== Alyref Aly/REF export factor in Rattus norvegicus ==

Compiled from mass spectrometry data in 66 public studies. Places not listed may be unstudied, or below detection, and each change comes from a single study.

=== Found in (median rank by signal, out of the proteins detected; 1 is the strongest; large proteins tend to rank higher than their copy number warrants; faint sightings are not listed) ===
cultured neuronal cells  #250 of 6300 (1 study)
INS-1 cells  #290 of 5000 (1 study)
thymus  #260 of 3800 (1 study)
atrial cardiomyocytes  #300 of 4400 (1 study)
ovary  #300 of 2400 (1 study)
testis  #430 of 4400 (2 studies, 300 to 560)
bone marrow mesenchymal stromal cells  #680 of 7300 (1 study)
glomerulus  #690 of 6200 (1 study)
heart primordium  #790 of 7200 (1 study)
astrocytes  #600 of 3700 (1 study)
R28 cells  #660 of 4200 (1 study)
INS-1E cells  #820 of 6300 (2 studies, 640 to 1000)
primitive heart tube  #1100 of 7100 (1 study)
kidney  #1000 of 6200 (4 studies, 770 to 1300)
RCS cells  #810 of 3400 (1 study)
cortical neurons  #1000 of 4700 (1 study)
brain  #910 of 3600 (4 studies, 660 to 1800)
liver  #980 of 3900 (6 studies, 210 to 1600)
submandibular gland  #1100 of 4700 (1 study)
kidney tubules  #1300 of 5900 (1 study)
skeletal muscle  #1000 of 3400 (1 study)
PC12 cells  #1100 of 3700 (2 studies, 1000 to 1200)
plantaris muscle  #630 of 1100 (1 study)
oligodendrocyte precursor cells  #1100 of 3400 (1 study)
cerebellum molecular layer  #1400 of 5100 (1 study)
trigeminal ganglion  #1400 of 4800 (1 study)
NR8383 cells  #1700 of 6000 (1 study)
cardiomyocyte-neuron co-culture  #1100 of 2500 (1 study)
cardiomyocytes  #1500 of 4700 (2 studies, 390 to 2700)
cerebral cortex  #1400 of 3900 (1 study)
Sertoli cells  #1500 of 4400 (1 study)
right atrium  #1800 of 5700 (1 study)
neurointermediate lobe of pituitary  #2100 of 7400 (2 studies, 1500 to 2700)
lung  #2200 of 7600 (2 studies, 790 to 3500)
spermatids  #1700 of 4200 (1 study)
medial amygdala  #1700 of 4500 (1 study)
left atrium  #1900 of 5600 (1 study)
cerebellar white matter  #1900 of 4900 (1 study)
spermatocytes  #1800 of 4300 (1 study)
hippocampus  #1800 of 4800 (7 studies, 1300 to 3400)
right ventricle  #2000 of 5300 (1 study)
heart  #1800 of 4500 (6 studies, 670 to 2600)
nucleus accumbens  #2100 of 5900 (2 studies, 2000 to 2300)
left ventricle  #2000 of 5400 (1 study)
primary hepatocytes  #1500 of 2200 (1 study)
neocortex  #1900 of 3300 (1 study)
heart left ventricle  #2000 of 3600 (2 studies, 1600 to 2300)
spinal cord  #2900 of 6700 (2 studies, 2600 to 3100)
frontal cortex  #2700 of 5800 (2 studies, 1200 to 4200)
medial prefrontal cortex  #3000 of 4500 (1 study)

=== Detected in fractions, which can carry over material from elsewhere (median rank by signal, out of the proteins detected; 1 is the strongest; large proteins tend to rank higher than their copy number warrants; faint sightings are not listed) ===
INS-1E cells, membranes  #250 of 9300 (1 study)
INS-1E cells, nucleus  #290 of 9300 (1 study)
cultured neuronal cells, culture medium  #170 of 2900 (1 study)
L6 myoblasts, membranes  #490 of 6200 (1 study)
liver, microsomes  #480 of 5400 (1 study)

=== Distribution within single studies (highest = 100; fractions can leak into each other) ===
testis 100, lung 65, skeletal muscle 46, kidney 42
testis 100, brain 50, liver 50, kidney 47
fractions of INS-1E cells: nucleus 100, membranes 79, whole 24, cytoplasm 4

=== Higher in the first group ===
MCAO with 14 days reperfusion vs sham [right cerebral cortex of adult rats]: 1.5× (n=4)

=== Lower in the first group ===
1 day of differentiation vs undifferentiated myoblasts [membrane-enriched fraction of rat L6 myoblast cell line differentiated into myotubes]: 1.5× (n=3)
3 days of differentiation vs undifferentiated myoblasts [membrane-enriched fraction of rat L6 myoblast cell line differentiated into myotubes]: 1.9× (n=3)
7-day myotubes vs undifferentiated myoblasts [membrane-enriched fraction of rat L6 myoblast cell line differentiated into myotubes]: 1.5× (n=3)
morphine (10 mg/kg daily, 10 days) vs saline control [liver microsomal fraction of adult male Wistar rats]: 1.7× (n=3)

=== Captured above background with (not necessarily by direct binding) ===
UV crosslinked vs non-crosslinked, phenylephrine-treated cells [RNA-interactome-capture pull-downs from cultured neonatal rat cardiomyocytes]: 3.6× (n=2)

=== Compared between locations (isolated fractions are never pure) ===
defect callus with scaffold vs contralateral bone, diabetic rats, 21 days [femoral bone tissue of rats]: 1.7× higher (n=4)
cytoplasm vs total lysate [Rattus norvegicus INS-1E cells]: 8× lower (n=3)
membrane fraction vs total lysate [Rattus norvegicus INS-1E cells]: 2.4× higher (n=3)
nucleus vs total lysate [Rattus norvegicus INS-1E cells]: 3.8× higher (n=3)
testis vs kidney [Rattus norvegicus]: 2.4× higher (n=4)
testis vs liver [Rattus norvegicus]: 2× higher (n=3)